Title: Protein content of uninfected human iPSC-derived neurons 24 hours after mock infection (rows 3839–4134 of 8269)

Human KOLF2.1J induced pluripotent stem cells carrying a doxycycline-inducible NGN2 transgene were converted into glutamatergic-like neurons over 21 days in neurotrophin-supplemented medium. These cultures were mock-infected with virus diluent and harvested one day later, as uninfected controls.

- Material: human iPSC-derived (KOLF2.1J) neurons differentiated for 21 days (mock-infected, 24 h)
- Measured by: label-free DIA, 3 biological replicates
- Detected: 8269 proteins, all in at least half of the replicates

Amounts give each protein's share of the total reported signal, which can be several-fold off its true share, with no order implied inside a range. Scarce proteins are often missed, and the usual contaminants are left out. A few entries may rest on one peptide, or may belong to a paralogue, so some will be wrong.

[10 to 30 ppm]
- AAMP – Angio-associated migratory cell protein
- ABHD17C – Alpha/beta hydrolase domain-containing protein 17C
- ABL1/ABL2 – Tyrosine-protein kinase ABL1
- ACAP3 – Arf-GAP with coiled-coil, ANK repeat and PH domain-containing protein 3
- ACVR1B – Activin receptor type-1B
- ADAM22 – Disintegrin and metalloproteinase domain-containing protein 22
- ADAM23 – Disintegrin and metalloproteinase domain-containing protein 23
- ADCY8 – Adenylate cyclase type 8
- ADCY9 – Adenylate cyclase type 9
- AGAP2 – Arf-GAP with GTPase, ANK repeat and PH domain-containing protein 2
- AK4 – Adenylate kinase 4, mitochondrial
- AKR1B15/AKR1B10 – Aldo-keto reductase family 1 member B15
- ALKBH4 – Alpha-ketoglutarate-dependent dioxygenase alkB homolog 4
- ALKBH5 – RNA demethylase ALKBH5
- ANAPC1 – Anaphase-promoting complex subunit 1
- AP4E1 – AP-4 complex subunit epsilon-1
- APC2 – Adenomatous polyposis coli protein 2
- APLP1 – Amyloid beta precursor like protein 1
- AQR – RNA helicase aquarius
- ARFIP2 – Arfaptin-2
- ARHGAP17 – Rho GTPase-activating protein 17
- ARL6IP4 – ADP-ribosylation factor-like protein 6-interacting protein 4
- ARPIN – Arpin
- ASCC1 – Activating signal cointegrator 1 complex subunit 1
- ATG5 – Autophagy protein 5
- ATG9A – Autophagy-related protein 9A
- ATP11C – Phospholipid-transporting ATPase IG
- ATP13A2 – Polyamine-transporting ATPase 13A2
- ATXN2 – Ataxin-2
- AURKAIP1 – Small ribosomal subunit protein mS38
- BACH2 – Transcription regulator protein BACH2
- BCCIP – BRCA2 and CDKN1A-interacting protein
- BDH2 – Dehydrogenase/reductase SDR family member 6
- BLTP3A – Bridge-like lipid transfer protein family member 3A
- BNIP1 – Vesicle transport protein SEC20
- BRI3BP – BRI3-binding protein
- BROX – BRO1 domain-containing protein BROX
- BTAF1 – TATA-binding protein-associated factor 172
- CBLN1 – Cerebellin-1
- CBR3 – Carbonyl reductase [NADPH] 3
- CCDC134 – Coiled-coil domain-containing protein 134
- CCNYL1 – Cyclin-Y-like protein 1
- CCS – Copper chaperone for superoxide dismutase
- CD55 – Complement decay-accelerating factor
- CDH13 – Cadherin-13
- CDK12 – Cyclin-dependent kinase 12
- CEBPZ – CCAAT/enhancer-binding protein zeta
- CELF2 – CUGBP Elav-like family member 2
- CEP170B – Centrosomal protein of 170 kDa protein B
- CFAP410 – Cilia- and flagella-associated protein 410
- CHGA – Chromogranin-A
- CLTB – Clathrin light chain B
- CNOT7 – CCR4-NOT transcription complex subunit 7
- COCH – Cochlin
- CPLX1 – Complexin-1
- CPSF4 – Cleavage and polyadenylation specificity factor subunit 4
- CREB1/ATF1 – Cyclic AMP-responsive element-binding protein 1
- CYP4X1 – Cytochrome P450 4X1
- DAGLB – Diacylglycerol lipase-beta
- DCUN1D5 – DCN1-like protein 5
- DDRGK1 – DDRGK domain-containing protein 1
- DDX20 – Probable ATP-dependent RNA helicase DDX20
- DDX27 – Probable ATP-dependent RNA helicase DDX27
- DDX50 – ATP-dependent RNA helicase DDX50
- DESI1 – Desumoylating isopeptidase 1
- DGLUCY – D-glutamate cyclase, mitochondrial
- DHRS13 – Dehydrogenase/reductase SDR family member 13
- DHRS4/DHRS4L1 – Dehydrogenase/reductase SDR family member 4
- DLG5 – Disks large homolog 5
- DMAC2L – ATP synthase subunit s, mitochondrial
- DNAJB2 – DnaJ homolog subfamily B member 2
- DNPEP – Aspartyl aminopeptidase
- DPF3 – Zinc finger protein DPF3
- DPP9 – Dipeptidyl peptidase 9
- DYM – Dymeclin
- DYNLT3 – Dynein light chain Tctex-type 3
- EFNA3 – Ephrin-A3
- EFNB2 – Ephrin-B2
- EIF4ENIF1 – Eukaryotic translation initiation factor 4E transporter
- ELP2 – Elongator complex protein 2
- ENGASE – Cytosolic endo-beta-N-acetylglucosaminidase
- EPHA5/EPHB4/EPHA8 – Ephrin type-A receptor 5
- EXOSC5 – Exosome complex component RRP46
- EXOSC9 – Exosome complex component RRP45
- FAM114A2 – Protein FAM114A2
- FAM210B – Protein FAM210B, mitochondrial
- FAR2 – Fatty acyl-CoA reductase 2
- FBXO30 – F-box only protein 30
- FBXO42 – F-box only protein 42
- FBXO45 – F-box/SPRY domain-containing protein 1
- FBXW9 – F-box/WD repeat-containing protein 9
- FKBP10 – Peptidyl-prolyl cis-trans isomerase FKBP10
- FLYWCH1/FLYWCH2 – FLYWCH-type zinc finger-containing protein 1
- FNDC3A – Fibronectin type-III domain-containing protein 3A
- FRMD3 – FERM domain-containing protein 3
- FTSJ3 – pre-rRNA 2'-O-ribose RNA methyltransferase FTSJ3
- FUBP3 – Far upstream element-binding protein 3
- GALNS – N-acetylgalactosamine-6-sulfatase
- GCA – Grancalcin
- GDAP2 – Ganglioside-induced differentiation-associated protein 2
- GLRX5 – Glutaredoxin-related protein 5, mitochondrial
- GM2A – Ganglioside GM2 activator
- GNAL – Guanine nucleotide-binding protein G(olf) subunit alpha
- GNB4 – Guanine nucleotide-binding protein subunit beta-4
- GNG3 – Guanine nucleotide-binding protein G(I)/G(S)/G(O) subunit gamma-3
- GNPAT – Dihydroxyacetone phosphate acyltransferase
- GPR107 – Protein GPR107
- GPRASP2 – G-protein coupled receptor-associated sorting protein 2
- GPRIN3 – G protein-regulated inducer of neurite outgrowth 3
- GRID1 – Glutamate receptor ionotropic, delta-1
- GRIK2 – Glutamate receptor ionotropic, kainate 2
- GTF2B – Transcription initiation factor IIB
- GTF3C4 – General transcription factor 3C polypeptide 4
- GTPBP3 – 5-taurinomethyluridine-[tRNA] synthase subunit GTPB3, mitochondrial
- HEBP2 – Heme-binding protein 2
- HEXIM1 – Protein HEXIM1
- HOMER3 – Homer protein homolog 3
- HS1BP3 – HCLS1-binding protein 3
- ICA1/ICA1L – Islet cell autoantigen 1
- IGF1R – Insulin-like growth factor 1 receptor
- IPO8 – Importin-8
- KCNA3/KCNA5/KCNA2/… – Potassium voltage-gated channel subfamily A member 3
- KIAA1549 – UPF0606 protein KIAA1549
- KIAA1586 – E3 SUMO-protein ligase KIAA1586
- KPNA7 – Importin subunit alpha-8
- LAMC1 – Laminin subunit gamma-1
- LARP4B – La-related protein 4B
- LHFPL2 – LHFPL tetraspan subfamily member 2 protein
- LIMA1 – LIM domain and actin-binding protein 1
- LMF2 – Lipase maturation factor 2
- LRCH1 – Leucine-rich repeat and calponin homology domain-containing protein 1
- LRFN1 – Leucine-rich repeat and fibronectin type III domain-containing protein 1
- LRRC20 – Leucine-rich repeat-containing protein 20
- LRRC8D – Volume-regulated anion channel subunit LRRC8D
- LTN1 – E3 ubiquitin-protein ligase listerin
- LYPLAL1 – Lysophospholipase-like protein 1
- LZIC – Protein LZIC
- MAP7D2 – MAP7 domain-containing protein 2
- MAZ – Myc-associated zinc finger protein
- MCAT – Malonyl-CoA-acyl carrier protein transacylase, mitochondrial
- METTL26 – Methyltransferase-like 26
- METTL5 – rRNA N(6)-adenosine-methyltransferase METTL5
- MICU1 – Calcium uptake protein 1, mitochondrial
- MIOS – GATOR2 complex protein MIOS
- MOCS3 – Adenylyltransferase and sulfurtransferase MOCS3
- MORF4L1 – Mortality factor 4-like protein 1
- MOSPD2 – Motile sperm domain-containing protein 2
- MPP1 – 55 kDa erythrocyte membrane protein
- MRAS – Ras-related protein M-Ras
- MRPL57 – Large ribosomal subunit protein mL63
- MRPS24 – Small ribosomal subunit protein uS3m
- MRPS26 – Small ribosomal subunit protein mS26
- MRTFA – Myocardin-related transcription factor A
- MSRB2 – Methionine-R-sulfoxide reductase B2, mitochondrial
- MSTO1 – Protein misato homolog 1
- MT-CO3 – Cytochrome c oxidase subunit 3
- MT-ND3 – NADH-ubiquinone oxidoreductase chain 3
- MTHFR – Methylenetetrahydrofolate reductase (NADPH)
- NAA40 – N-alpha-acetyltransferase 40
- NAGLU – Alpha-N-acetylglucosaminidase
- NAP1L5 – Nucleosome assembly protein 1-like 5
- NCS1 – Neuronal calcium sensor 1
- NDUFB8 – NADH dehydrogenase [ubiquinone] 1 beta subcomplex subunit 8, mitochondrial
- NDUFV3 – NADH dehydrogenase [ubiquinone] flavoprotein 3, mitochondrial
- NMD3 – 60S ribosomal export protein NMD3
- NOP2 – 28S rRNA (cytosine(4447)-C(5))-methyltransferase
- NOP9 – Nucleolar protein 9
- NR6A1 – Nuclear receptor subfamily 6 group A member 1
- NTF3 – Neurotrophin-3
- NTRK3/NTRK2 – NT-3 growth factor receptor
- NUP153 – Nuclear pore complex protein Nup153
- ODR4 – Protein odr-4 homolog
- PALS2 – Protein PALS2
- PAM16 – Mitochondrial import inner membrane translocase subunit TIM16
- PBLD – Phenazine biosynthesis-like domain-containing protein
- PCDH10 – Protocadherin-10
- PCDH7 – Protocadherin-7
- PCID2 – PCI domain-containing protein 2
- PDCD11 – Protein RRP5 homolog
- PDE4D – 3',5'-cyclic-AMP phosphodiesterase 4D
- PDZD8 – PDZ domain-containing protein 8
- PEF1 – Peflin
- PEG10 – Retrotransposon-derived protein PEG10
- PFDN6 – Prefoldin subunit 6
- PHC2 – Polyhomeotic-like protein 2
- PHLDB1 – Pleckstrin homology-like domain family B member 1
- PHYHIP – Phytanoyl-CoA hydroxylase-interacting protein
- PIK3CD – Phosphatidylinositol 4,5-bisphosphate 3-kinase catalytic subunit delta isoform
- PIN4 – Peptidyl-prolyl cis-trans isomerase NIMA-interacting 4
- PLEKHA1 – Pleckstrin homology domain-containing family A member 1
- PLXNB2 – Plexin-B2
- PNPLA4 – Patatin-like phospholipase domain-containing protein 4
- PODXL2 – Podocalyxin-like protein 2
- POLR2I – DNA-directed RNA polymerase II subunit RPB9
- POLR2L – DNA-directed RNA polymerases I, II, and III subunit RPABC5
- PPP1R14B – Protein phosphatase 1 regulatory subunit 14B
- PPP1R3F – Protein phosphatase 1 regulatory subunit 3F
- PPP1R9A – Neurabin-1
- PRKY/PRKX – Putative serine/threonine-protein kinase PRKY
- PRORP – Mitochondrial ribonuclease P catalytic subunit
- PTGR2 – Prostaglandin reductase 2
- RAD21 – Double-strand-break repair protein rad21 homolog
- RANBP9 – Ran-binding protein 9
- RASAL2 – Ras GTPase-activating protein nGAP
- RBKS – Ribokinase
- RBM15B – Putative RNA-binding protein 15B
- RCAN1 – Calcipressin-1
- RCHY1 – RING finger and CHY zinc finger domain-containing protein 1
- RCL1 – RNA 3'-terminal phosphate cyclase-like protein
- RGS3 – Regulator of G-protein signaling 3
- RIOK3 – Serine/threonine-protein kinase RIO3
- RNF123 – E3 ubiquitin-protein ligase RNF123
- RNF170 – E3 ubiquitin-protein ligase RNF170
- ROMO1 – Reactive oxygen species modulator 1
- RPAP1 – RNA polymerase II-associated protein 1
- RPP40 – Ribonuclease P protein subunit p40
- RSBN1 – Lysine-specific demethylase 9
- RSF1 – Remodeling and spacing factor 1
- RTF1 – RNA polymerase-associated protein RTF1 homolog
- SAA4 – Serum amyloid A-4 protein
- SARDH – Sarcosine dehydrogenase, mitochondrial
- SAXO2 – Stabilizer of axonemal microtubules 2
- SELENOF – Selenoprotein F
- SENP3 – Sentrin-specific protease 3
- SETMAR – Histone-lysine N-methyltransferase SETMAR
- SH3KBP1 – SH3 domain-containing kinase-binding protein 1
- SIN3A – Paired amphipathic helix protein Sin3a
- SIRT5 – NAD-dependent protein deacylase sirtuin-5, mitochondrial
- SLC16A3 – Monocarboxylate transporter 4
- SLC1A5 – Neutral amino acid transporter B(0)
- SLC25A15 – Mitochondrial ornithine transporter 1
- SLC25A17 – Peroxisomal membrane protein PMP34
- SLC30A1 – Proton-coupled zinc antiporter SLC30A1
- SLC35F1 – Solute carrier family 35 member F1
- SLC39A6 – Zinc transporter ZIP6
- SLC66A2 – Solute carrier family 66 member 2
- SLC7A14 – Solute carrier family 7 member 14
- SLIT2 – Slit homolog 2 protein
- SMARCC1 – SWI/SNF complex subunit SMARCC1
- SMG1 – Serine/threonine-protein kinase SMG1
- SMG9 – Nonsense-mediated mRNA decay factor SMG9
- SNPH – Syntaphilin
- SNX5 – Sorting nexin-5
- SORBS1 – Sorbin and SH3 domain-containing protein 1
- SPAG7 – Sperm-associated antigen 7
- SPHK2 – Sphingosine kinase 2
- SPRY4 – Protein sprouty homolog 4
- SPRYD7 – SPRY domain-containing protein 7
- SPTLC2 – Serine palmitoyltransferase 2
- SSH2 – Protein phosphatase Slingshot homolog 2
- SSU72 – RNA polymerase II subunit A C-terminal domain phosphatase SSU72
- STAMBP – STAM-binding protein
- STARD10 – START domain-containing protein 10
- STK25 – Serine/threonine-protein kinase 25
- STMN4 – Stathmin-4
- STON2 – Stonin-2
- STX18 – Syntaxin-18
- SUPT4H1 – Transcription elongation factor SPT4
- SUSD2 – Sushi domain-containing protein 2
- TARBP2 – RISC-loading complex subunit TARBP2
- TAX1BP3 – Tax1-binding protein 3
- TBC1D4 – TBC1 domain family member 4
- TBL3 – Transducin beta-like protein 3
- TCEAL5/TCEAL3 – Transcription elongation factor A protein-like 5
- THOC6 – THO complex subunit 6
- TM2D3 – TM2 domain-containing protein 3
- TMCC1 – Transmembrane and coiled-coil domains protein 1
- TMEM109 – Voltage-gated monoatomic cation channel TMEM109
- TMEM127 – Transmembrane protein 127
- TMEM184C – Transmembrane protein 184C
- TMTC3 – Protein O-mannosyl-transferase TMTC3
- TOMM34 – Mitochondrial import receptor subunit TOM34
- TP53RK – EKC/KEOPS complex subunit TP53RK
- TRAPPC14 – Trafficking protein particle complex subunit 14
- TRIM21 – E3 ubiquitin-protein ligase TRIM21
- TRIP12 – E3 ubiquitin-protein ligase TRIP12
- TTC19 – Tetratricopeptide repeat protein 19, mitochondrial
- TYMS – Thymidylate synthase
- UCK1/UCK2 – Uridine-cytidine kinase 1
- UCKL1 – Uridine-cytidine kinase-like 1
- UQCC2 – Ubiquinol-cytochrome c reductase complex assembly factor 2
- UQCRB – Cytochrome b-c1 complex subunit 7
- VIRMA – Protein virilizer homolog
- VMA12 – Vacuolar ATPase assembly protein VMA12
- VTI1B – Vesicle transport through interaction with t-SNAREs homolog 1B
- WDR33 – pre-mRNA 3' end processing protein WDR33
- WDR36 – WD repeat-containing protein 36
- WDR45B – WD repeat domain phosphoinositide-interacting protein 3
- WDR54 – WD repeat-containing protein 54
- WNK1 – Serine/threonine-protein kinase WNK1
- XKR4 – XK-related protein 4
- XRN1 – 5'-3' exoribonuclease 1
- YIPF3 – Protein YIPF3
- ZC3HC1 – Zinc finger C3HC-type protein 1
- ZNF768 – Zinc finger protein 768
- ZNG1C/ZNG1F/ZNG1A/… – Zinc-regulated GTPase metalloprotein activator 1C